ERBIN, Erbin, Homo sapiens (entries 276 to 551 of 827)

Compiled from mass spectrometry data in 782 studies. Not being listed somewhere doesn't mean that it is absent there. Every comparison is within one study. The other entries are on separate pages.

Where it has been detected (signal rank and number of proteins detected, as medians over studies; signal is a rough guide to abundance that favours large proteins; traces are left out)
cortical organoids [rank 2400 of 4800 (1 study)]
A549-ACE2 cells (Homo sapiens with Severe acute respiratory syndrome coronavirus 2) [rank 2700 of 6000 (2 studies, 1400 to 4000)]
LS174T cells [rank 2700 of 6000 (1 study)]
PSN1 cells [rank 3300 of 8900 (1 study)]
dental pulp stem cells [rank 2300 of 4400 (1 study)]
tonsil [rank 2400 of 5000 (1 study)]
HFFF-TERT fibroblasts (Homo sapiens with Human betaherpesvirus 5) [rank 2900 of 7000 (2 studies, 1300 to 4500)]
Huh1 cells [rank 2600 of 5900 (2 studies, 2200 to 3100)]
glioblastoma tumor [rank 1900 of 3100 (1 study)]
blood neutrophils [rank 2200 of 4000 (6 studies, 1700 to 2400)]
Panc-1 cells [rank 2800 of 6600 (5 studies, 2000 to 4200)]
SCaBER cells [rank 2600 of 5400 (1 study)]
U-937 cells [rank 2700 of 6100 (4 studies, 2000 to 4000)]
Merkel cell carcinoma xenograft tumor (Homo sapiens with Mus musculus) [rank 3600 of 11000 (1 study)]
MDA-MB-468 cells [rank 2900 of 6700 (3 studies, 2300 to 4500)]
pericytes (Homo sapiens with Human immunodeficiency virus 1 with Severe acute respiratory syndrome coronavirus 2) [rank 2800 of 6500 (1 study)]
low-grade serous ovarian cancer cells [rank 2100 of 3400 (1 study)]
monocyte-derived macrophages [rank 2700 of 5700 (6 studies, 1400 to 3700)]
HSMM-C3 cells [rank 2300 of 4100 (1 study)]
monocytes [rank 2100 of 3400 (2 studies, 2000 to 2100)]
SH-SY5Y cells [rank 3300 of 8600 (8 studies, middle half 2700 to 4000)]
KYSE-270 cells [rank 3200 of 8300 (1 study)]
NB1 cells [rank 3300 of 8300 (2 studies, 2500 to 4000)]
pancreatic tumor [rank 3200 of 8200 (2 studies, 3100 to 3400)]
lentoid bodies [rank 3300 of 8700 (1 study)]
U-87 MG cells [rank 3200 of 7900 (2 studies, 2200 to 4200)]
MCF7 cells [rank 2900 of 6700 (14 studies, middle half 1800 to 3700)]
white matter [rank 2600 of 5200 (2 studies, 2100 to 3100)]
colorectal cancer organoids [rank 2900 of 6300 (2 studies, 2300 to 3400)]
SEM cells [rank 3200 of 8100 (1 study)]
Hs 578T cells [rank 2700 of 5600 (2 studies, 2000 to 3400)]
regulatory T cells [rank 2000 of 3100 (1 study)]
SKOV3-IP1 cells [rank 2900 of 6300 (1 study)]
HK-2 cells [rank 2500 of 4600 (2 studies, 2300 to 2600)]
esophagus [rank 2800 of 6000 (1 study)]
KM12SM cells [rank 3000 of 6700 (1 study)]
kidney cortex [rank 2900 of 6200 (1 study)]
skin [rank 2600 of 5200 (1 study)]
SK-OV-3 cells [rank 2400 of 4400 (2 studies, 1900 to 2900)]
placenta barrier model [rank 3100 of 7000 (1 study)]
WM239A cells [rank 3100 of 7200 (1 study)]
Ramos cells [rank 2700 of 5500 (4 studies, 2500 to 4100)]
umbilical vein endothelial cells [rank 2500 of 4700 (2 studies, 1800 to 3200)]
22Rv1 cells [rank 2800 of 6000 (4 studies, 1800 to 3400)]
PNT1A cells [rank 2700 of 5300 (1 study)]
MD55A3 cells [rank 3200 of 7700 (1 study)]
HCT-15 cells [rank 2800 of 5900 (2 studies, 2800 to 2900)]
OVCAR-3 cells [rank 3400 of 8700 (2 studies, 3200 to 3600)]
KCNR cells [rank 3400 of 8700 (1 study)]
Huh7 cells (Homo sapiens with SARS coronavirus) [rank 3000 of 6500 (1 study)]
transplanted colon organoids [rank 2500 of 4700 (1 study)]
mammary xenograft tumor (Homo sapiens with Mus musculus) [rank 3300 of 8100 (1 study)]
retinal pigment epithelium [rank 3100 of 7100 (1 study)]
glioblastoma primary cells [rank 2100 of 3200 (1 study)]
NCI-H2030 cells [rank 2800 of 5600 (2 studies, 2600 to 2900)]
THP-1 macrophages [rank 2700 of 5200 (4 studies, 2200 to 3100)]
THP-1 cells [rank 2900 of 5900 (11 studies, middle half 2400 to 3000)]
pancreatic stroma [rank 2700 of 5300 (1 study)]
colorectal tumor [rank 3400 of 8000 (2 studies, 3300 to 3400)]
medulla oblongata [rank 2000 of 2900 (1 study)]
H4 cells [rank 2700 of 5100 (1 study)]
neural stem cells [rank 3400 of 8400 (2 studies, 3200 to 3700)]
microglia [rank 3200 of 7200 (1 study)]
SW480 cells [rank 3400 of 7900 (5 studies, 2700 to 4700)]
VCaP cells [rank 3200 of 7100 (1 study)]
thymus [rank 2100 of 3100 (1 study)]
colon organoids [rank 3300 of 7500 (1 study)]
KM12C cells [rank 3200 of 6800 (1 study)]
midbrain organoids [rank 3000 of 6300 (1 study)]
T-ALL cells [rank 3300 of 7500 (1 study)]
iPSC-derived midbrain progenitor cells [rank 3100 of 6700 (1 study)]
ileum [rank 2300 of 3500 (1 study)]
pancreas [rank 3000 of 6200 (1 study)]
OV231 cells [rank 3300 of 7200 (1 study)]
SKM-1 cells [rank 3000 of 6000 (1 study)]
HEK293 cells [rank 3300 of 7100 (26 studies, middle half 2800 to 4000)]
lymphoma cell lines [rank 3700 of 9100 (1 study)]
pericytes [rank 3100 of 6500 (1 study)]
bile duct [rank 2700 of 4600 (1 study)]
kidney organoids [rank 2300 of 3500 (1 study)]
HAP1 cells [rank 3300 of 7100 (8 studies, middle half 2500 to 4100)]
neutrophils [rank 2200 of 3200 (3 studies, 2000 to 2900)]
medulloblastoma tumor [rank 3600 of 8300 (1 study)]
MM.1S cells [rank 3000 of 5600 (6 studies, 1700 to 3300)]
SCC13 cells [rank 2600 of 4400 (1 study)]
Ewing sarcoma xenograft tumors (Homo sapiens with Mus musculus) [rank 3000 of 5600 (1 study)]
K562 cells [rank 3300 of 7000 (15 studies, middle half 2600 to 3600)]
induced hepatocytes [rank 3000 of 5900 (1 study)]
HEK293T cells [rank 3300 of 7000 (22 studies, middle half 2600 to 3800)]
cholangiocytes [rank 3500 of 7500 (1 study)]
OCI-AML2 cells [rank 3100 of 6100 (1 study)]
ABC-1 cells [rank 2300 of 3300 (1 study)]
ovarian carcinoma [rank 2700 of 4400 (1 study)]
SaOS-2 cells [rank 3400 of 7000 (1 study)]
hepatocytes [rank 2900 of 5100 (3 studies, 2800 to 3100)]
HMy2.C1R cells [rank 3500 of 7700 (1 study)]
SK-BR-3 cells [rank 3000 of 5700 (2 studies, 2100 to 3900)]
vertebra bone marrow [rank 3000 of 5400 (1 study)]
T cells [rank 2700 of 4600 (2 studies, 2400 to 3000)]
lung adenocarcinoma cells [rank 3400 of 7100 (2 studies, 1600 to 5200)]
bone marrow mesenchymal progenitor cells [rank 2400 of 3500 (1 study)]
A2780 cells [rank 3500 of 7600 (2 studies, 2900 to 4100)]
EOL-1 cells [rank 3100 of 5900 (1 study)]
QH cells [rank 2400 of 3500 (1 study)]
KGN cells [rank 2800 of 4600 (2 studies, 2600 to 2900)]
induced regulatory T cells [rank 2400 of 3500 (1 study)]
AML cells [rank 3100 of 5800 (4 studies, 1600 to 3300)]
bone marrow plasma cells [rank 2900 of 4900 (2 studies, 2400 to 3400)]
RS4;11 cells [rank 3100 of 5800 (1 study)]
coronary artery smooth muscle cells [rank 2600 of 4000 (1 study)]
fibroblasts (Homo sapiens with human cytomegalovirus) [rank 3400 of 6600 (1 study)]
medulloblastoma [rank 3600 of 7700 (2 studies, 3500 to 3700)]
pancreatic neuroendocrine neoplasm [rank 3500 of 7000 (1 study)]
temporal artery [rank 2700 of 4200 (1 study)]
RD cells [rank 3700 of 7700 (2 studies, 3200 to 4100)]
CuFi-5 cells [rank 2500 of 3700 (1 study)]
gingival fibroblasts (Homo sapiens with Human alphaherpesvirus 1) [rank 3000 of 5200 (1 study)]
HBEC3-KT cells [rank 2900 of 4600 (1 study)]
OCI-AML5 cells [rank 3200 of 5900 (1 study)]
LM3 cells [rank 3100 of 5300 (1 study)]
tumor pericytes [rank 3200 of 5600 (1 study)]
DAOY cells [rank 3200 of 5900 (2 studies, 2900 to 3600)]
hCMEC/D3 cells [rank 3100 of 5500 (2 studies, 2200 to 4100)]
MV4-11 cells [rank 3500 of 6700 (5 studies, 1200 to 5000)]
breast [rank 3600 of 7300 (1 study)]
breast tumor [rank 3000 of 4900 (3 studies, 3000 to 4400)]
CD4+ CAR-T cells [rank 3100 of 5100 (1 study)]
KMS-34 cells [rank 2900 of 4700 (1 study)]
Huh7 cells (Homo sapiens with MERS coronavirus) [rank 3600 of 6900 (1 study)]
Jurkat cells [rank 3600 of 6800 (11 studies, middle half 2600 to 3700)]
H460 cells [rank 3500 of 6500 (1 study)]
MOLM-13 cells [rank 3800 of 7600 (2 studies, 3300 to 4300)]
HaCaT cells (Homo sapiens with Human alphaherpesvirus 1) [rank 3500 of 6600 (1 study)]
OE33 cells [rank 3200 of 5500 (1 study)]
iPSC-derived cardioids [rank 3000 of 4600 (1 study)]
RH36 cells [rank 2900 of 4300 (1 study)]
trophectoderm-like cells [rank 4100 of 8600 (1 study)]
LP-1 cells [rank 4000 of 8100 (1 study)]
OPM-2 cells [rank 4000 of 8100 (1 study)]
induced neurons [rank 4000 of 8100 (2 studies, 3600 to 4500)]
pelvis [rank 3300 of 5400 (1 study)]
CD34+ hematopoietic stem/progenitor cells [rank 3700 of 7000 (1 study)]
OV81.2 cells [rank 3800 of 7200 (1 study)]
hepatic stellate cells [rank 3600 of 6400 (1 study)]
stem cell-derived islets [rank 3100 of 4700 (1 study)]
skin organoid epidermis [rank 3800 of 7100 (1 study)]
liver [rank 3300 of 5300 (7 studies, 2600 to 3800)]
peripheral blood AML blasts [rank 3400 of 5500 (1 study)]
liver spheroids [rank 3500 of 5900 (1 study)]
naive pluripotent stem cells [rank 3000 of 4300 (1 study)]
pleura [rank 3400 of 5500 (1 study)]
HEK293 Flp-In cells [rank 4200 of 8400 (1 study)]
SW1463 cells [rank 4300 of 8600 (1 study)]
peripheral blood leukemia cells [rank 3500 of 5600 (3 studies, 3100 to 3900)]
A673 cells [rank 3600 of 5900 (2 studies, 2900 to 4200)]
Mono-Mac-6 cells [rank 3600 of 6000 (1 study)]
iPSC-derived cardiomyocytes [rank 4400 of 8800 (2 studies, 3800 to 4900)]
induced pluripotent stem cells [rank 4000 of 7500 (8 studies, middle half 3600 to 5400)]
differentiated neural progenitor cells [rank 3600 of 5900 (1 study)]
MFM223 and MDA-MB-231 cells [rank 3900 of 6900 (1 study)]
MEG-01 cells [rank 4000 of 7300 (2 studies, 3600 to 4400)]
SIG-M5 cells [rank 3600 of 5800 (1 study)]
cultured adipocytes [rank 3600 of 6000 (1 study)]
PC-3 cells [rank 4300 of 8300 (2 studies, 3700 to 4900)]
SET-2 cells [rank 3600 of 5900 (1 study)]
ME-1 cells [rank 3600 of 5800 (1 study)]
MM6 cells [rank 3600 of 5900 (1 study)]
prefrontal cortex [rank 4300 of 8500 (1 study)]
U1 cells (Homo sapiens with Human immunodeficiency virus 1) [rank 3800 of 6400 (1 study)]
KG-1a cells [rank 3700 of 6000 (1 study)]
cardiac organoids [rank 3900 of 6600 (1 study)]
SD-1 cells [rank 3600 of 5700 (1 study)]
Burkitt lymphoma tumor [rank 3300 of 4900 (1 study)]
ovarian tumor [rank 4100 of 7300 (3 studies, 3200 to 4300)]
aortic smooth muscle cells [rank 3500 of 5300 (1 study)]
HEL92.1.7 cells [rank 3700 of 5800 (1 study)]
HepG2 cells [rank 4200 of 7700 (13 studies, middle half 3200 to 4400)]
skin tumor [rank 3900 of 6500 (1 study)]
QBI-293 cells [rank 4000 of 7000 (1 study)]
ML-2 cells [rank 3700 of 5800 (1 study)]
pelvis bone marrow [rank 3600 of 5500 (1 study)]
thoracic aorta [rank 4100 of 6800 (1 study)]
SK-MEL-2 cells [rank 4000 of 6600 (1 study)]
exocrine pancreas [rank 4100 of 6700 (1 study)]
liver sinusoidal endothelial cells [rank 4100 of 6800 (1 study)]
KG-1 cells [rank 3900 of 6000 (1 study)]
neural progenitor cells [rank 4300 of 7500 (2 studies, 4300 to 4400)]
SW620 cells [rank 4100 of 6800 (3 studies, 2700 to 4500)]
PL-21 cells [rank 3800 of 5700 (1 study)]
SK-N-BE(2) cells [rank 3900 of 6000 (1 study)]
A375R cells [rank 3900 of 5600 (1 study)]
heart left ventricle [rank 4200 of 6800 (2 studies, 3700 to 4800)]
choroid plexus organoids [rank 4100 of 6300 (1 study)]
liver metastasis [rank 4400 of 7000 (1 study)]
LNCaP cells [rank 4200 of 6400 (4 studies, 3800 to 4400)]
testis [rank 4000 of 5700 (1 study)]
UT-7 cells [rank 4000 of 5900 (1 study)]
A549-ACE2 cells (Homo sapiens with Severe acute respiratory syndrome-related coronavirus) [rank 4000 of 5700 (1 study)]
jejunal enterocytes [rank 4100 of 6200 (1 study)]
IMR-90 cells [rank 4600 of 7500 (1 study)]
COR-L24 cells [rank 4900 of 8500 (1 study)]
patient-derived tumoroids [rank 4300 of 6600 (1 study)]
iPSC-derived dopaminergic neurons [rank 5000 of 8800 (1 study)]
brain microvascular endothelial cells [rank 4300 of 6300 (2 studies, 3300 to 5200)]
cerebral organoids [rank 4600 of 7200 (4 studies, 3000 to 5300)]
CD8+ CAR-T cells [rank 4300 of 6400 (1 study)]
prostate cancer organoids [rank 4600 of 7100 (1 study)]
Flp-In 293 cells [rank 5000 of 7700 (1 study)]
NCI-H660 cells [rank 5800 of 9500 (1 study)]
SNU-C5 cells [rank 5400 of 8000 (1 study)]
SNU-C5 cells (Homo sapiens with Escherichia coli) [rank 5900 of 9100 (1 study)]
mobilized peripheral blood CD34+ cells [rank 5700 of 8300 (1 study)]

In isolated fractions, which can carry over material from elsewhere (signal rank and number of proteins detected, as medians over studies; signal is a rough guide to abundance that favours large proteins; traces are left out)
glioblastoma cells, mitochondria-associated membranes [rank 350 of 7500 (1 study)]
fibroblasts, organelles (Homo sapiens with Murine respirovirus) [rank 430 of 6700 (1 study)]
fibroblasts, organelles [rank 440 of 6700 (1 study)]
PANC-1 cells, extracellular vesicles [rank 300 of 2500 (1 study)]
OVCAR-8 cells, cell surface [rank 250 of 1300 (1 study)]
Ewing sarcoma xenograft tumors, plasma membrane (Homo sapiens with Mus musculus) [rank 300 of 1800 (1 study)]
A549 cells, early endosomes (Homo sapiens with Influenza A virus) [rank 610 of 7400 (1 study)]
plasma cells, cell surface [rank 420 of 3500 (1 study)]
PC-3 cells, membranes [rank 500 of 4600 (1 study)]
glioma cells, extracellular vesicles [rank 230 of 980 (1 study)]
trophectoderm stem cells, extracellular vesicles [rank 360 of 2300 (1 study)]
fibroblasts, nucleus [rank 650 of 6600 (1 study)]
Jurkat cells, extracellular vesicles [rank 570 of 4600 (1 study)]
fibroblasts, nucleus (Homo sapiens with Murine respirovirus) [rank 690 of 6600 (1 study)]
HCT116 cells, membranes [rank 570 of 3800 (1 study)]
cardiac progenitor cells, extracellular vesicles [rank 340 of 1300 (1 study)]
iPSC-derived astrocytes, extracellular vesicles [rank 580 of 3600 (1 study)]
MDA-MB-231 cells, extracellular vesicles [rank 360 of 1300 (2 studies, 160 to 560)]
metastatic melanoma tissue, extracellular vesicles [rank 840 of 6000 (1 study)]
iPSC-derived astrocytes, extracellular vesicles (Homo sapiens with JC polyomavirus) [rank 650 of 3600 (1 study)]
Huh7 cells, nucleus [rank 710 of 4200 (1 study)]
PANC-1 cells, cell surface [rank 420 of 1400 (1 study)]
A549 cells, late endosomes (Homo sapiens with Influenza A virus) [rank 1100 of 7200 (1 study)]
MOLM-14 cells, extracellular vesicles [rank 710 of 2800 (1 study)]
Huh7 cells, cytoplasm [rank 1000 of 5700 (1 study)]
HEK293 cells, mitochondria [rank 760 of 3100 (4 studies, 510 to 1800)]
SH-SY5Y cells, mitochondria [rank 760 of 3000 (1 study)]
SUP-B15 cells, cell surface [rank 690 of 2300 (1 study)]
foreskin fibroblasts, nucleus [rank 980 of 4500 (1 study)]
LAPC-4 cells, extracellular vesicles [rank 1100 of 5600 (1 study)]
PNT2 cells, membranes [rank 890 of 3000 (1 study)]
HEK293 cells, chromatin [rank 1100 of 4500 (1 study)]
SK-N-AS cells, plasma membrane [rank 1100 of 4400 (1 study)]
SH-SY5Y cells, plasma membrane [rank 1300 of 4600 (1 study)]
foreskin fibroblasts, cytoplasm [rank 1700 of 5900 (1 study)]
engineered vascular tissue, ECM-enriched extract (guanidine) [rank 2000 of 7800 (1 study)]

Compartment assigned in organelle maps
plasma membrane [U2OS cells, MRC-5 cells, HFFF2 cells, fibroblasts, HEK293 cells, SGBS preadipocytes, THP-1 cells]
mitochondrion (UniProt gives cell junction and hemidesmosome) [NCI-H1975 cells, NCI-H2009 cells, NCI-H727 cells]

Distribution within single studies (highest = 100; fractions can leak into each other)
biliary tract cancer cell lines 100, pancreas cancer cell lines 51, stomach cancer cell lines 50, endometrium cancer cell lines 46, down to haematopoietic and lymphoid cancer cell lines 24
HBMEC/ciB cells plasma membrane 100, hCMEC/D3 cells plasma membrane 99, hCMEC/D3 cells crude membranes 50, HBMEC/ciB cells crude membranes 50
BT-549 cells 100, HCC1937 cells 60, HCC1954 cells 56, HCC1569 cells 56, down to SK-BR-3 cells 44
HCC38 cells 100, MDA-MB-157 cells 90, CAL-51 cells 81, HCC1143 cells 79, down to SUM149PT cells 58
BT-549 cells 100, MDA-MB-231 cells 68, SUM185PE cells 68, HCC1937 cells 54, down to HCC2157 cells 38
foreskin fibroblasts 100, embryoid bodies 29, induced pluripotent stem cells 21
RKO cells 100, HT-29 cells 80, induced pluripotent stem cells 29
foreskin fibroblasts 100, embryoid bodies 45, embryonic stem cells 36
foreskin fibroblasts 100, embryoid bodies 47, embryonic stem cells 35
ACHN cells 100, A-498 cells 62, Caki-1 cells 13, Caki-2 cells 10
SUP-B15 cells cell surface 100, REH cells cell surface 11, TOM-1 cells cell surface 11, BEL-1 cells cell surface 7, down to KOPN-8 cells cell surface 4
OCI-AML3 cells 100, SKM-1 cells 71, OCI-AML2 cells 62, MV4-11 cells 62, down to Kasumi-1 cells 13
SH-4 cells 100, SK-MEL-1 cells 68, RPMI-7951 cells 49, G-361 cells 48, down to A375 cells 26
DND-41 cells 100, COG-LL-319h cells 84, KARPAS-45 cells 81, COG-LL-394h cells 81, down to COG-LL-355h cells 31
SU.86.86 cells 100, TT cells 59, KYSE-270 cells 45, COR-L24 cells 18
Caco-2 cells membranes 100, PNT2 cells membranes 92, SK-BR-3 cells membranes 27
iPSC-derived endothelial cells 100, HUVEC 69, induced pluripotent stem cells 30
RPE1 cells 100, U2OS cells 79, HCT116 cells 53, HEK293T cells 35
HLE cells 100, HLF cells 75, PH5CH hepatocytes 60, SNU-387 cells 50, down to HuH-6 cells 10
SK-MEL-147 cells 100, NCI-H2030 cells 71, LPS141 cells 66, NCI-H1975 cells 63, down to Jurkat cells 25
colorectal cancer cell lines culture medium 100, cancer-associated fibroblasts culture medium 93, lung cancer cell lines culture medium 58, pancreatic cancer cell lines culture medium 54
HPAC cells 100, Panc 10.05 cells 80, AsPC-1 cells 73, PANC-1 cells 39, down to MIA PaCa-2 cells 23
GAMG cells 100, A549 cells 48, U2OS cells 41, K562 cells 19, down to HepG2 cells 7
HLE cells 100, HLF cells 75, PH5CH cells 59, SNU-387 cells 50, down to Huh-6 cells 10
NCI-H1975 cells culture medium 100, NCI-H1437 cells culture medium 56, NCI-H23 cells culture medium 43
GIN8 cells membranes 100, astrocytes membranes 68, GIN28 cells membranes 53, GIN31 cells membranes 30